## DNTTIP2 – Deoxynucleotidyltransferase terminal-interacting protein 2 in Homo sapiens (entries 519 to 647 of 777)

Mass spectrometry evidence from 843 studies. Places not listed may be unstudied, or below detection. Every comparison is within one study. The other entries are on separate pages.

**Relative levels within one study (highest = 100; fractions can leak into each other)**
  induced pluripotent stem cells 100, HUVEC 25, iPSC-derived endothelial cells 23
  HCT116 cells 100, U2OS cells 74, HEK293T cells 70, RPE1 cells 53
  HuH-1 cells 100, HepG2 cells 91, HLE cells 82, HLF cells 79, down to SNU-387 cells 39
  A431 cells 100, K562 cells 94, LPS141 cells 86, NCI-H2030 cells 83, down to MCF7 cells 42
  MIA PaCa-2 cells 100, AsPC-1 cells 55, Panc 10.05 cells 44, PANC-1 cells 43, down to SW1990 cells 28
  HuH-1 cells 100, HepG2 cells 91, HLE cells 82, PH5CM-LTb1 cells 81, down to SNU-387 cells 39
  ES-2 cells 100, A2780 cells 85, NIH:OVCAR-3 cells 75, OVSAHO cells 68, down to KURAMOCHI cells 40
  fractions of neural stem cells: nucleus 100, whole 13, cytosol 8

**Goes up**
  NS1 G184R vs NS1 G184 virus (F103/M106 background), in human A549 cells: 1.6-fold (n=6)
  NS1 G184R vs NS1 G184 virus (dsRNA-binding mutant, F103/M106 background), in human A549 cells: 1.8-fold (n=6)
  EBV infection (2 days) vs uninfected, in primary B cells isolated from human peripheral blood and cultured: 1.7-fold (n=3)
  EBV infection (4 days) vs uninfected, in primary B cells isolated from human peripheral blood and cultured: 1.4-fold (n=3)
  triple-negative breast tumor vs matched adjacent non-tumor tissue, in surgically resected breast tissue from patients with triple-negative breast cancer: 1.6-fold (n=9)
  TNFa-mix vs untreated, in human Caco-2 cells: 2.4-fold (n=6)
  colorectal cancer tumor vs adjacent normal tissue, in colon tissue from colorectal cancer patients: 2.4-fold (n=45)
  invasive carcinoma vs FOXJ1-negative epithelium, in laser-microdissected epithelial cells from human fallopian tube lesions and high-grade serous carcinoma: 1.6-fold (n=6)
  HCMV infection (72 h) vs mock, in wild-type cells, in human HFF-1 foreskin fibroblasts: 1.7-fold (n=4)
  HCMV infection (72 h) vs mock, in ZAP knockout cells, in human HFF-1 foreskin fibroblasts: 1.8-fold (n=4)
  MG132 (from 2 h after infection) vs no MG132, in vaccinia virus infection at 12 h, in human HFFF-TERT fibroblasts: 1.4-fold (n=3)
  narciclasine (24 h) vs DMSO, in human HMC3 microglial cells: 1.8-fold (n=3)
  25 µM mitragynine (24 h) vs DMSO vehicle, in human HT-29 colorectal adenocarcinoma cells: 1.7-fold (n=5)
  50 µM mitragynine (24 h) vs DMSO vehicle, in human HT-29 colorectal adenocarcinoma cells: 2.4-fold (n=5)
  iPSC 201B7 vs parental dermal fibroblasts, in human induced pluripotent stem cells 201B7 vs human dermal fibroblasts HDF1388 in culture: 3.2-fold (n=3)
  passage 0 vs day 17 of differentiation, in human induced pluripotent stem cells differentiated into keratinocytes in culture: 1.7-fold (n=5)
  chronic BRAF-inhibitor resistant vs parental, both DMSO-treated, in human K029A melanoma cells: 1.3-fold (n=3)
  stimulation (anti-CD3/CD28, IL-12, IL-18, 18 h) vs IL-2 only, in IL-2 expanded human MAIT cells isolated from blood and cultured: 1.6-fold (n=4)
  FGF2 (24 h) vs control, in human MCF-7 breast cancer cells: 1.6-fold (n=3)
  IFNγ (250 U/ml, 48 h) vs untreated, in human MD55A3 melanoma cells: 2.4-fold (n=2)
  CPYPP (10 µM, 24 h) vs untreated, in human MDA-MB-435 cells: 2.8-fold (n=2)
  Zika virus Pf13 (48 h) vs mock-infected, in human primary myoblasts from quadriceps muscle: quantified only in Pf13 48 h (n=3)
  3 nM carfilzomib (16 h) vs DMSO, in human OPM2 multiple myeloma cells: 1.4-fold (n=3)
  signet ring carcinoma cells vs non-cancerous epithelial cells, in laser-microdissected cells from formalin-fixed prostate tissue of a patient with signet ring cell carcinoma: 2.1-fold (n=3)
  12 h after enzymatic dissociation vs undissociated monolayer, in human induced pluripotent stem cell-derived retinal pigment epithelium monolayers: 1.6-fold (n=3)
  48 h after enzymatic dissociation vs undissociated monolayer, in human induced pluripotent stem cell-derived retinal pigment epithelium monolayers: 1.8-fold (n=3)

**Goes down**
  PeS-9 (4 µM, 48 h) vs DMSO vehicle, in human 22Rv1 prostate cancer cells: 1.6-fold (n=3)
  22Rv1 prostate cancer cells vs benign RWPE-1 cells, both in MEM, in human 22Rv1 prostate cancer cells vs human RWPE-1 benign prostate epithelial cells: 2.5-fold (n=3)
  osteogenic induction for 14 days vs growth medium (day 0), mock control cells, in human ASC/TERT1 adipose-derived mesenchymal stem cells carrying an empty vector: 2-fold (n=3)
  osteogenic induction for 14 days vs growth medium (day 0), control shRNA cells, in human ASC/TERT1 adipose-derived mesenchymal stem cells carrying a control shRNA vector: 1.7-fold (n=3)
  prototypic OROV BeAn infection vs mock, in brain organoids derived from human induced pluripotent stem cells: 2.6-fold (n=3)
  BT-549 triple-negative breast cancer cells vs non-tumorigenic MCF-10A cells, in human BT-549 breast cancer cells vs human MCF-10A breast epithelial cells: 1.5-fold (n=9)
  day 43 vs day 0 of differentiation, in human cerebral organoids derived from stem cells: 1.7-fold (n=4)
  day 70 vs day 0 of differentiation, in human cerebral organoids derived from stem cells: 2.2-fold (n=4)
  day 120 vs day 0 of differentiation, in human cerebral organoids derived from stem cells: 2.1-fold (n=4)
  1% O2 vs 20% O2 for 7 days, in primary human coronary artery endothelial cells cultured for 7 days: 1.6-fold (n=5)
  cortical organoids (IDMA medium) vs undifferentiated iPSCs, in 10-week cortical organoids differentiated from human induced pluripotent stem cells vs human induced pluripotent stem cells (UCLiOO017-A-1 line): 19-fold (n=3)
  14 days of differentiation (PBS) vs undifferentiated, in human neural stem cells differentiated in culture for 14 days vs human neural stem cells in culture: 2.2-fold (n=3)
  embryoid body differentiation vs undifferentiated stem cells, in embryoid bodies differentiated from human HS980 embryonic stem cells vs human HS980 embryonic stem cells: 1.4-fold (n=3)
  gefitinib-resistant HCC827/GR vs parental HCC827, in human HCC827 lung adenocarcinoma cells: 2.6-fold (n=3)
  Httex1 72Q vs Httex1 16Q, in urea-soluble insoluble fraction of human HEK293 cells transfected with huntingtin exon 1 constructs: 1.8-fold (n=3)
  chronic heat stress 39 °C for 4 days vs 37 °C, Hsp90α knockout, in human HEK293T cells: 1.6-fold (n=3)
  chronic heat stress 39 °C for 4 days vs 37 °C, Hsp90β knockout, in human HEK293T cells: 1.5-fold (n=3)
  14 days on 2D polystyrene vs day 0, in CD34-positive hematopoietic stem cells from mobilized peripheral blood of healthy donors, expanded in vitro: 1.7-fold (n=4)
  14 days on 3D PDMS scaffolds vs day 0, in CD34-positive hematopoietic stem cells from mobilized peripheral blood of healthy donors, expanded in vitro: 1.8-fold (n=4)
  day 11 vs day 7 of culture, in human hematopoietic stem cells cultured ex vivo: 1.5-fold (n=4)
  ionizing radiation-induced senescence vs proliferating cells, in human hTERT RPE-1 retinal pigment epithelial cells: 2.8-fold (n=4)
  day 7 vs day 0 of differentiation, in human imBMEP-A immortalized bone marrow erythroid progenitor cells: 1.7-fold (n=8)
  Inflachromene (5 days) vs untreated, in proliferative early-passage human IMR90 lung fibroblasts: 1.7-fold (n=3)
  DMAG-17 (3 days) vs untreated, in proliferative early-passage human IMR90 lung fibroblasts: 1.7-fold (n=3)
  induced hepatocytes vs iPSCs, both control, in induced hepatocytes differentiated from human iPSCs in culture vs human induced pluripotent stem cells: 2.1-fold (n=5)
  Ngn2-induced neurons (18 days) vs hiPSCs, in human hiPSC-derived Ngn2-induced neurons vs human hiPSCs: 4.1-fold (n=2)
  day 1 vs day 0 of neuronal differentiation, in H9 human embryonic stem cells differentiating into induced neurons by NGN2 induction: 1.7-fold (n=2)
  day 2 vs day 0 of neuronal differentiation, in H9 human embryonic stem cells differentiating into induced neurons by NGN2 induction: 2.4-fold (n=2)
  day 4 vs day 0 of neuronal differentiation, in H9 human embryonic stem cells differentiating into induced neurons by NGN2 induction: 3.1-fold (n=2)
  day 6 vs day 0 of neuronal differentiation, in H9 human embryonic stem cells differentiating into induced neurons by NGN2 induction: 3.7-fold (n=2); this study has 3 more such comparisons
  9 days of differentiation vs undifferentiated iPSCs, in human iPSC-derived NGN2-induced glial-free excitatory neurons (igNeurons) differentiated from iPSCs: 1.8-fold (n=3)
  day 7 of neuronal induction vs undifferentiated iPSCs, in human iPSC-derived cells carrying doxycycline-inducible NGN2, cultured feeder-free: 3.1-fold (n=3)
  day 14 of neuronal induction vs undifferentiated iPSCs, in human iPSC-derived cells carrying doxycycline-inducible NGN2, cultured feeder-free: 3.8-fold (n=3)
  day 60 vs day 5 of maturation, wild type, in human iPSC-derived cardiomyocytes: 12-fold (n=3)
  day 60 vs day 5 of maturation, cTnC D65A mutant, in human iPSC-derived cardiomyocytes: 10-fold (n=3)
  iPSC-derived endothelial cells (day 21) vs undifferentiated iPSCs, in human iPSC-derived endothelial cells vs human induced pluripotent stem cells: 3.7-fold (n=3)
  day 17 of differentiation vs day 0, in human induced pluripotent stem cells differentiated into keratinocytes in culture: 3.2-fold (n=5)
  day 7 of neuronal differentiation vs undifferentiated iPSCs, in human KOLF2.1J iPSCs differentiated into neurons in culture: 1.8-fold (n=5)
  day 10 of neuronal differentiation vs undifferentiated iPSCs, in human KOLF2.1J iPSCs differentiated into neurons in culture: 2.8-fold (n=5)
  day 14 of neuronal differentiation vs undifferentiated iPSCs, in human KOLF2.1J iPSCs differentiated into neurons in culture: 3.4-fold (n=5)
  day 21 of neuronal differentiation vs undifferentiated iPSCs, in human KOLF2.1J iPSCs differentiated into neurons in culture: 3.5-fold (n=5)
  day 28 of neuronal differentiation vs undifferentiated iPSCs, in human KOLF2.1J iPSCs differentiated into neurons in culture: 4.2-fold (n=5)
  day 13 of differentiation vs day 0 iPSCs, in human Ff-I01 iPSCs differentiated into hepatocyte-like cells in 2D culture: 1.5-fold (n=3)
  day 17 of differentiation vs day 0 iPSCs, in human Ff-I01 iPSCs differentiated into hepatocyte-like cells in 2D culture: 1.8-fold (n=2)
  day 21 of differentiation vs day 0 iPSCs, in human Ff-I01 iPSCs differentiated into hepatocyte-like cells in 2D culture: 2.4-fold (n=3)
  apical-out suspension culture vs Matrigel culture, both in differentiation medium for 6 days, in human jejunal enteroids derived from adult stem cells: 3.1-fold (n=4)
  heat shock (0 h recovery) vs mock shock, in NP-40-soluble proteins of human K562 cells: 1.4-fold (n=3)
  heat shock (1 h recovery) vs mock shock, in NP-40-soluble proteins of human K562 cells: 1.3-fold (n=3)
  heat shock (2 h recovery) vs mock shock, in NP-40-soluble proteins of human K562 cells: 1.4-fold (n=3)
  heat shock (3 h recovery) vs mock shock, in NP-40-soluble proteins of human K562 cells: 1.7-fold (n=3)
  LNCaP prostate cancer cells vs benign RWPE-1 cells, both in MEM, in human LNCaP prostate cancer cells vs human RWPE-1 benign prostate epithelial cells: 2.5-fold (n=3)
  10 nM R1881 vs ethanol vehicle, in human LNCaP cells grown in charcoal-stripped serum medium: 1.7-fold (n=3)
  day 15 of differentiation vs day 0, wild type, in human LUHMES cells differentiated towards neurons in culture: 3.4-fold (n=3)
  TGF-β1 (10 days) vs untreated, in human MCF10A cells: 1.4-fold (n=2)
  cisplatin-resistant vs cisplatin-sensitive, in human MDA-MB-231 triple-negative breast cancer cells: 1.6-fold (n=3)
  palbociclib (7 days) vs DMSO, in serum-containing medium, in human MDA-MB-231 breast cancer cells: 2.9-fold (n=2)
  palbociclib (7 days) vs DMSO, serum-free medium for the last 24 h, in human MDA-MB-231 breast cancer cells: 2.3-fold (n=3)
  BMH-21 (18 h) vs untreated, in human MDA-MB-231 breast cancer cells: 1.7-fold (n=5)
  MDA-MB-231 triple-negative breast cancer cells vs non-tumorigenic MCF-10A cells, in human MDA-MB-231 breast cancer cells vs human MCF-10A breast epithelial cells: 1.6-fold (n=9)
  radioresistant vs parental (radiosensitive), in human MDA-MB-231 triple-negative breast cancer cells: 1.9-fold (n=3)
  day 21 neural stem cells vs day 0 iPSCs, in 3D neural stem cell spheroids derived from human SBAD2 iPSCs by neural induction vs human SBAD2 induced pluripotent stem cells: 1.9-fold (n=5)
  500 nM brequinar (24 h) vs DMSO, in human PaTu-8902 pancreatic cancer cells: 1.4-fold (n=3)
  5 uM brequinar (24 h) vs DMSO, in human PaTu-8902 pancreatic cancer cells: 2.9-fold (n=3)
  500 nM brequinar (7 days) vs DMSO, in human PaTu-8902 pancreatic cancer cells: 2.3-fold (n=3)
  5 uM brequinar (7 days) vs DMSO, in human PaTu-8902 pancreatic cancer cells: 3-fold (n=3)
  5 uM brequinar (24 h) vs DMSO, in human PaTu-8988T pancreatic cancer cells: 2.7-fold (n=3)
  day 3 vs day 0 of neuronal induction, 2D culture, in human ReNcell neural stem cells differentiated into neurons: 1.9-fold (n=2)
  day 8 vs day 0 of neuronal induction, 2D culture, in human ReNcell neural stem cells differentiated into neurons: 2.8-fold (n=2)
  day 18 vs day 0 of neuronal induction, 2D culture, in human ReNcell neural stem cells differentiated into neurons: 2.6-fold (n=2)
  day 3 vs day 0 of neuronal induction, 3D culture, in human ReNcell neural stem cells differentiated into neurons: 1.7-fold (n=2); this study has 2 more such comparisons
  palbociclib 6 days vs 2 days, in human RPE1 cells arrested in G1 with palbociclib: 1.4-fold (n=3)
  palbociclib alone (enlarged) vs palbociclib plus Torin1 for 6 days, in human RPE1 cells arrested in G1 with palbociclib: 1.5-fold (n=3)
  6 h recovery vs no recovery after 1.75 mM formaldehyde, wild type, in DNA-cross-linked proteins purified (PxP) from human RPE1 cells: 2.4-fold (n=3)
  differentiated vs undifferentiated, wild type, in human SH-SY5Y neuroblastoma cells: 1.8-fold (n=3)
  FT671 vs DMSO, undifferentiated, in human SH-SY5Y neuroblastoma cells: 1.9-fold (n=3)
  retinoic acid in 10% FBS for 6 days vs undifferentiated, in human SH-SY5Y neuroblastoma cells: 1.9-fold (n=3)
  retinoic acid then retinoic acid plus TPA in 10% FBS for 6 days vs undifferentiated, in human SH-SY5Y neuroblastoma cells: 1.7-fold (n=3)
  retinoic acid in 3% FBS for 6 days vs undifferentiated, in human SH-SY5Y neuroblastoma cells: 1.7-fold (n=3)
  retinoic acid then retinoic acid plus TPA in 3% FBS for 6 days vs undifferentiated, in human SH-SY5Y neuroblastoma cells: 2-fold (n=3)
  oxaliplatin vs untreated, both with scramble siRNA, in human SW620 colorectal cancer cells: quantified only in siScramble (n=3)
  oxaliplatin vs untreated, both with OGT knockdown, in human SW620 colorectal cancer cells: quantified only in siOGT (n=3)
  GPX1 shRNA knockdown vs non-targeting control shRNA, in human T-5H-FC#1 myxoid liposarcoma model cells transduced with lentiviral shRNA, grown as adherent monolayer cultures: 2.1-fold (n=3)
  PMA-differentiated M0 macrophages vs undifferentiated THP-1 monocytes, in PMA-differentiated human THP-1 macrophages vs human THP-1 cells: 1.9-fold (n=3)
  DON vs untreated, in human U1 promonocytic cells latently infected with HIV-1: 1.7-fold (n=3)
  DON plus prostratin vs untreated, in human U1 promonocytic cells latently infected with HIV-1: 1.6-fold (n=3)
  DON vs untreated, in human U937 promonocytic cells: 1.6-fold (n=3)
  DON plus prostratin vs untreated, in human U937 promonocytic cells: 1.8-fold (n=3)
  aging vs control, in human WI-38 fibroblast cells: 2.1-fold

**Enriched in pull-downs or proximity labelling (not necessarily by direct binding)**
  BRD9-TurboID vs mCherry-TurboID control, in streptavidin pull-downs of biotinylated proteins from human A549 cells expressing BRD9-TurboID vs streptavidin pull-downs of biotinylated proteins from human A549 cells expressing mCherry-TurboID: 6.8-fold (n=3)
  anti-SND1 pull-down vs IgG, uninfected cells, in co-immunoprecipitations from human A549-ACE2 cells: 2.4-fold (n=2)
  GFP-ELOF1 pull-down vs GFP alone, untreated, in GFP pull-downs from chromatin-enriched fractions of human cells: quantified only in ELOF1 (n=4)
  GFP-ELOF1 pull-down vs GFP alone, after UV, in GFP pull-downs from chromatin-enriched fractions of human cells: quantified only in ELOF1 UV (n=4)
  mutant GFP-ELOF1 pull-down vs GFP alone, untreated, in GFP pull-downs from chromatin-enriched fractions of human cells: quantified only in ELOF1 mutant (n=4)
  mutant GFP-ELOF1 pull-down vs GFP alone, after UV, in GFP pull-downs from chromatin-enriched fractions of human cells: quantified only in ELOF1 mutant UV (n=4)
  guanidine-extracted ECM-enriched fraction vs tissue lysis buffer soluble fraction, in engineered vascular tissues (fibrin-based 3D hydrogels) from primary human aortic smooth muscle cells, deglycosylated: 8.3-fold (n=7)